eIF-2-alpha kinase GCN2 (EIF2AK4), Homo sapiens (entries 1 to 221 of 443)

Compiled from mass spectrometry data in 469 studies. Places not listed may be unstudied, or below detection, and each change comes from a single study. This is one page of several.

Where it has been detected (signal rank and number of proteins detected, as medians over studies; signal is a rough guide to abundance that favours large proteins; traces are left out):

- HFFF2 cells [rank 490 of 6700 (1 study)]
- giant cell tumor of bone cells [rank 650 of 7000 (1 study)]
- MRC-5 cells (Homo sapiens with Simian adenovirus Y25 with Severe acute respiratory syndrome coronavirus 2) [rank 640 of 5900 (1 study)]
- MRC-5 cells [rank 660 of 5900 (1 study)]
- decidua [rank 390 of 1900 (1 study)]
- HFFF-TERT fibroblasts (Homo sapiens with human cytomegalovirus) [rank 870 of 5800 (1 study)]
- osteoblasts [rank 970 of 7100 (1 study)]
- osteosarcoma cells [rank 1000 of 7100 (1 study)]
- HFFF2 cells (Homo sapiens with Human betaherpesvirus 5) [rank 990 of 6800 (1 study)]
- D283 Med cells [rank 1200 of 9600 (1 study)]
- mesangial cells [rank 1100 of 6800 (1 study)]
- TIG-3 cells [rank 1200 of 6700 (1 study)]
- KBM-7 cells [rank 1400 of 7500 (1 study)]
- 1BR3-hTERT cells [rank 1400 of 7400 (1 study)]
- TEX cells [rank 1300 of 6800 (1 study)]
- fibroblasts (Homo sapiens with Murine respirovirus) [rank 1400 of 7300 (1 study)]
- fibroblasts [rank 1400 of 7300 (3 studies, 1100 to 4600)]
- kidney tubular epithelial cells [rank 1700 of 9200 (1 study)]
- iPSC-derived midbrain progenitor cells [rank 1500 of 6700 (1 study)]
- HFFF-TERT fibroblasts [rank 1600 of 6900 (2 studies, 1500 to 1700)]
- renal proximal tubular epithelial cells [rank 1800 of 7500 (1 study)]
- renal proximal tubular epithelial cells (Homo sapiens with BK polyomavirus) [rank 1800 of 7500 (1 study)]
- ovarian clear cell carcinoma cells [rank 1600 of 6100 (1 study)]
- HFFF-TERT fibroblasts (Homo sapiens with Vaccinia virus) [rank 1700 of 6900 (2 studies, 1600 to 1800)]
- bone marrow mesenchymal stem cells [rank 1500 of 5500 (2 studies, 580 to 2500)]
- cancer cell lines [rank 1700 of 6900 (2 studies, 1700 to 1800)]
- 1321N1 cells [rank 2200 of 11000 (1 study)]
- U2OS cells [rank 1800 of 7400 (9 studies, middle half 1600 to 3200)]
- embryonic stem cells [rank 1800 of 7200 (5 studies, 1300 to 3500)]
- peripheral blood AML blasts [rank 1600 of 5500 (1 study)]
- HFFF-TERT fibroblasts (Homo sapiens with Human betaherpesvirus 5) [rank 1800 of 7000 (2 studies, 1700 to 1900)]
- urothelial cells (Homo sapiens with BK polyomavirus) [rank 2000 of 7500 (1 study)]
- NCI-H1568 cells [rank 1900 of 7200 (1 study)]
- iPS cells [rank 1900 of 7100 (2 studies, 1300 to 2500)]
- A-498 cells [rank 2000 of 7400 (1 study)]
- LPS141 cells [rank 1900 of 6600 (1 study)]
- skin fibroblasts [rank 1600 of 4900 (4 studies, 1300 to 3600)]
- stem cell-derived cerebral organoids [rank 1700 of 5600 (1 study)]
- SaOS-2 cells [rank 2000 of 7000 (1 study)]
- SK-MEL-28 cells [rank 2500 of 11000 (1 study)]
- urothelial cells [rank 2100 of 7500 (1 study)]
- iPSC-derived neuronal cells [rank 2100 of 7600 (1 study)]
- mesenchymal stem cells [rank 2000 of 6900 (2 studies, 1800 to 2200)]
- WM239A cells [rank 2100 of 7200 (1 study)]
- HaCaT cells (Homo sapiens with Human alphaherpesvirus 1) [rank 1900 of 5800 (1 study)]
- olfactory neuroepithelial cells [rank 1400 of 2900 (1 study)]
- NCI-H929 cells [rank 2300 of 8500 (1 study)]
- SKOV3-IP1 cells [rank 2000 of 6300 (1 study)]
- induced pluripotent stem cells [rank 2300 of 7700 (14 studies, middle half 1500 to 3700)]
- glioma stem cells [rank 2400 of 8500 (2 studies, 2300 to 2500)]
- fibroblasts (Homo sapiens with Human betaherpesvirus 5) [rank 2100 of 6900 (1 study)]
- iPSC-derived myoblasts [rank 2000 of 5700 (1 study)]
- lentoid bodies [rank 2600 of 8700 (1 study)]
- GP2d cells [rank 2200 of 6200 (1 study)]
- UPMM3 cells [rank 1600 of 3200 (1 study)]
- blood neutrophils [rank 2100 of 5000 (1 study)]
- SCC13 cells [rank 1900 of 4400 (1 study)]
- UPMM2 cells [rank 1600 of 3000 (1 study)]
- VCaP cells [rank 2500 of 7100 (1 study)]
- HT-1080 cells [rank 2600 of 8200 (3 studies, 2200 to 3400)]
- HLE-B3 cells [rank 2000 of 4600 (1 study)]
- induced neurons [rank 2600 of 7800 (2 studies, 1900 to 3300)]
- GAMG cells [rank 2500 of 7000 (2 studies, 2200 to 2700)]
- H9 embryonic stem cells [rank 2000 of 4600 (1 study)]
- foreskin fibroblasts [rank 2500 of 7200 (1 study)]
- HaCaT cells [rank 2700 of 8400 (3 studies, 1900 to 4300)]
- pericytes [rank 2400 of 6500 (1 study)]
- valve interstitial cells [rank 2600 of 7600 (1 study)]
- skeletal muscle fibers [rank 1700 of 3200 (1 study)]
- GSC456 glioblastoma stem cells [rank 2500 of 7000 (1 study)]
- cultured breast cell line [rank 2500 of 6900 (1 study)]
- Hs 578T cells [rank 2200 of 5500 (1 study)]
- BJ-5ta cells [rank 2400 of 6400 (1 study)]
- hTERT RPE-1 cells [rank 2700 of 7800 (2 studies, 990 to 4400)]
- SK-MEL-147 cells [rank 2700 of 8000 (1 study)]
- cancer-associated fibroblasts [rank 2500 of 6700 (2 studies, 1200 to 3800)]
- THP-1 macrophages (Homo sapiens with Vaccinia virus) [rank 2600 of 7200 (1 study)]
- SK-OV-3 cells [rank 2100 of 4400 (4 studies, 980 to 2800)]
- KM12 cells [rank 2600 of 6700 (1 study)]
- OCI-Ly1 cells [rank 2800 of 7900 (1 study)]
- lung microvascular endothelial cells [rank 2100 of 4600 (1 study)]
- brain [rank 2500 of 6300 (1 study)]
- fibroblasts (Homo sapiens with human cytomegalovirus) [rank 2600 of 6600 (1 study)]
- liver [rank 2500 of 6300 (2 studies, 960 to 4100)]
- MEL202 R625G-DEG cells [rank 2800 of 7900 (1 study)]
- placenta barrier model [rank 2700 of 7000 (1 study)]
- LM2 cells [rank 2700 of 7400 (1 study)]
- U-87 MG cells [rank 2700 of 7400 (3 studies, 1300 to 3500)]
- JJN-3 cells [rank 3000 of 8400 (1 study)]
- iPSC-derived cardiac cells [rank 2700 of 6800 (1 study)]
- OV81.2 cells [rank 2800 of 7200 (1 study)]
- PSN1 cells [rank 3100 of 8900 (1 study)]
- iPSC-derived neural cells [rank 3000 of 8300 (1 study)]
- LS180 cells [rank 3400 of 11000 (1 study)]
- HFF-1 cells [rank 2400 of 5400 (3 studies, 2100 to 2900)]
- PC-3 cells [rank 2600 of 6000 (8 studies, middle half 2400 to 2900)]
- liver sinusoidal endothelial cells [rank 2800 of 6800 (1 study)]
- DU145 cells [rank 2600 of 6200 (2 studies, 2500 to 2700)]
- A549 cells (Homo sapiens with Influenza A virus) [rank 3100 of 8800 (2 studies, 2400 to 3800)]
- RKO cells [rank 2800 of 7000 (5 studies, 1800 to 4000)]
- neural progenitor cells [rank 2900 of 7300 (3 studies, 1000 to 4200)]
- cholangiocytes [rank 2900 of 7500 (1 study)]
- CD34+ hematopoietic stem/progenitor cells [rank 2800 of 7000 (1 study)]
- DKFZ-BT40 cells [rank 2600 of 5600 (1 study)]
- HMy2.C1R cells [rank 3000 of 7700 (1 study)]
- pericytes (Homo sapiens with Human immunodeficiency virus 1 with Severe acute respiratory syndrome coronavirus 2) [rank 2800 of 6500 (1 study)]
- trophoblast stem cells [rank 2500 of 5200 (2 studies, 1900 to 3000)]
- SCaBER cells [rank 2600 of 5400 (1 study)]
- ChiPS4 cells [rank 2200 of 3900 (1 study)]
- pericytes (Homo sapiens with Severe acute respiratory syndrome coronavirus 2) [rank 2800 of 6500 (1 study)]
- AML blasts [rank 2700 of 5800 (2 studies, 2400 to 2900)]
- astrocytes [rank 2400 of 4800 (2 studies, 2100 to 2700)]
- Ishikawa cells [rank 2900 of 6800 (1 study)]
- BT-20 cells [rank 3200 of 8100 (1 study)]
- iPSC-derived cardiomyocytes [rank 3300 of 8600 (2 studies, 3000 to 3600)]
- synovial membrane [rank 2900 of 7000 (1 study)]
- SNU-C5 cells (Homo sapiens with Escherichia coli) [rank 3400 of 9100 (1 study)]
- T24 cells [rank 3100 of 7700 (2 studies, 3100 to 3200)]
- colon organoids [rank 2100 of 3300 (1 study)]
- BT40 cells [rank 2400 of 4600 (1 study)]
- glioblastoma cells [rank 3000 of 7200 (3 studies, 1900 to 3200)]
- iPSC-derived astrocytes [rank 3000 of 6800 (4 studies, 2100 to 3300)]
- LX-2 cells [rank 3100 of 7300 (2 studies, 1800 to 4400)]
- LN-229 cells [rank 1900 of 2900 (1 study)]
- SNU-C5 cells [rank 3200 of 8000 (1 study)]
- colon cancer cells [rank 2800 of 6100 (1 study)]
- HCT116 cells [rank 3000 of 6700 (17 studies, middle half 2400 to 4100)]
- hepatic stellate cells [rank 2900 of 6400 (1 study)]
- sperm [rank 3000 of 6800 (2 studies, 2000 to 4000)]
- SUM159PT cells [rank 2800 of 6000 (4 studies, 2500 to 3700)]
- K562 cells [rank 3100 of 7300 (11 studies, middle half 2800 to 4300)]
- bone marrow plasma cells [rank 2600 of 4900 (2 studies, 2500 to 2700)]
- aortic smooth muscle cells [rank 2700 of 5300 (1 study)]
- astrocytes (Homo sapiens with Severe acute respiratory syndrome coronavirus 2) [rank 2800 of 5600 (1 study)]
- H1299 cells [rank 3200 of 7500 (2 studies, 2600 to 3800)]
- MNT-1 cells [rank 2800 of 5800 (2 studies, 1900 to 3700)]
- LNCaP cells [rank 3000 of 6300 (5 studies, 1700 to 3200)]
- germinal vesicle oocytes [rank 2900 of 6000 (1 study)]
- iPSC-derived cardiomyocyte differentiation culture [rank 2500 of 4400 (1 study)]
- head and neck squamous cell carcinoma tumor [rank 3600 of 9200 (1 study)]
- K029A cells [rank 3100 of 6600 (1 study)]
- A375 cells [rank 3000 of 6000 (12 studies, middle half 2500 to 3400)]
- HAP1 cells [rank 3200 of 7100 (10 studies, middle half 1800 to 3900)]
- organotypic epidermis [rank 3100 of 6700 (1 study)]
- peripheral blood leukemia cells [rank 2900 of 5600 (2 studies, 2200 to 3500)]
- cultured cancer cells [rank 3500 of 8300 (1 study)]
- U1 cells (Homo sapiens with Human immunodeficiency virus 1) [rank 3100 of 6400 (1 study)]
- A2780 cells [rank 3400 of 7600 (2 studies, 3000 to 3700)]
- kidney [rank 3100 of 6400 (1 study)]
- MFM223 and MDA-MB-231 cells [rank 3200 of 6900 (1 study)]
- LS1034 cells [rank 3400 of 7900 (1 study)]
- dermal fibroblasts [rank 3000 of 5800 (6 studies, 2000 to 3900)]
- MelJuSo cells [rank 3200 of 6700 (1 study)]
- MIA PaCa-2 cells [rank 3100 of 6500 (6 studies, 2100 to 5300)]
- MDA-MB-231 cells [rank 3200 of 6600 (11 studies, middle half 2900 to 3800)]
- embryoid bodies [rank 3300 of 7200 (1 study)]
- HEK293 Flp-In cells [rank 3600 of 8400 (1 study)]
- NALM-6 cells [rank 3600 of 8100 (1 study)]
- myotubes [rank 2700 of 4800 (1 study)]
- SU.86.86 cells [rank 3500 of 7900 (1 study)]
- BT-549 cells [rank 3300 of 7000 (3 studies, 3000 to 3700)]
- HUVEC [rank 3700 of 8500 (3 studies, 3600 to 4400)]
- U937 cells [rank 3300 of 6800 (2 studies, 3000 to 3600)]
- T2 cells [rank 2800 of 4700 (1 study)]
- iPSC-derived astrocytes (Homo sapiens with JC polyomavirus) [rank 3500 of 7600 (1 study)]
- SH-SY5Y cells [rank 3800 of 9000 (6 studies, 620 to 5300)]
- H441 cells [rank 3500 of 7700 (2 studies, 3500 to 3600)]
- dermal microvascular endothelial cells [rank 3300 of 6700 (2 studies, 1900 to 4700)]
- dental pulp stem cells [rank 2700 of 4400 (1 study)]
- MM.1S cells [rank 3500 of 7600 (2 studies, 2700 to 4400)]
- colorectal tumor [rank 4000 of 10000 (1 study)]
- DLD-1 cells [rank 3600 of 7800 (4 studies, 2100 to 4200)]
- cerebral organoids [rank 3400 of 6800 (3 studies, 2700 to 4400)]
- keratinocytes [rank 2900 of 4900 (1 study)]
- astrocytes (Homo sapiens with Human immunodeficiency virus 1 with Severe acute respiratory syndrome coronavirus 2) [rank 3000 of 5600 (1 study)]
- HL-60 cells [rank 3100 of 5900 (1 study)]
- MDA-MB-468 cells [rank 4200 of 11000 (1 study)]
- SK-HEP-1 cells [rank 2500 of 3600 (1 study)]
- T-ALL cells [rank 3600 of 7500 (1 study)]
- retinal pigment epithelium [rank 3500 of 7100 (1 study)]
- SNU-387 cells [rank 3300 of 6300 (2 studies, 1300 to 5300)]
- midbrain organoids [rank 3300 of 6300 (1 study)]
- MAST109 cells [rank 3900 of 8700 (1 study)]
- tumor pericytes [rank 3100 of 5600 (1 study)]
- A673 cells [rank 3200 of 5900 (2 studies, 3200 to 3300)]
- MD55A3 cells [rank 3700 of 7700 (1 study)]
- brain microvascular endothelial cells [rank 3100 of 5300 (3 studies, 3000 to 3400)]
- RCC4 cells [rank 3300 of 6300 (1 study)]
- HEK293 cells [rank 3600 of 7400 (18 studies, middle half 2800 to 4600)]
- limbal epithelial stem cells [rank 2700 of 4100 (1 study)]
- T47D cells [rank 3200 of 5900 (3 studies, 3100 to 3700)]
- SW1990 cells [rank 3500 of 7000 (1 study)]
- iPSC-derived retinal pigment epithelium [rank 3700 of 7600 (1 study)]
- gingival fibroblasts (Homo sapiens with Human alphaherpesvirus 1) [rank 3000 of 5200 (1 study)]
- DKFZ-BT66 cells [rank 3200 of 5700 (1 study)]
- pancreatic cancer cells [rank 3600 of 7000 (2 studies, 2300 to 4800)]
- SW480 cells [rank 3700 of 7700 (4 studies, 3100 to 4400)]
- 2-cell embryo [rank 3300 of 6100 (1 study)]
- ME-1 cells [rank 3200 of 5800 (1 study)]
- lung [rank 4200 of 9800 (2 studies, 3100 to 5400)]
- HFF-1 cells (Homo sapiens with Human betaherpesvirus 5) [rank 3100 of 5100 (1 study)]
- breast tumor [rank 3500 of 6700 (1 study)]
- 22Rv1 cells [rank 3600 of 7000 (2 studies, 3100 to 4100)]
- KM12L4a cells [rank 3200 of 5600 (1 study)]
- Mast97 cells [rank 4100 of 8700 (1 study)]
- trophectoderm-like cells [rank 4000 of 8600 (1 study)]
- Caco-2 cells [rank 3700 of 7100 (2 studies, 3200 to 4100)]
- melanoma cells [rank 3700 of 7400 (1 study)]
- Jurkat cells [rank 3700 of 7100 (10 studies, middle half 3400 to 4400)]
- brain organoids (Homo sapiens with Oropouche virus) [rank 3200 of 5200 (1 study)]
- THP-1 cells [rank 3600 of 6700 (2 studies, 2400 to 4700)]
- Panc 10.05 cells [rank 3300 of 5500 (1 study)]
- pluripotent stem cells [rank 3300 of 5600 (1 study)]
- U251 cells [rank 3600 of 6600 (2 studies, 2400 to 4800)]
- bone marrow mesenchymal stromal cells [rank 3400 of 5800 (1 study)]
- OKF6/TERT1 cells [rank 2900 of 4100 (1 study)]
- NCI-H2030 cells [rank 3300 of 5600 (2 studies, 3100 to 3600)]
- bronchial epithelial cells [rank 3300 of 5500 (1 study)]
- NB1 cells [rank 4100 of 8300 (2 studies, 3400 to 4800)]
- LP-1 cells [rank 4000 of 8100 (1 study)]
- EGI-1 cells [rank 3400 of 5800 (1 study)]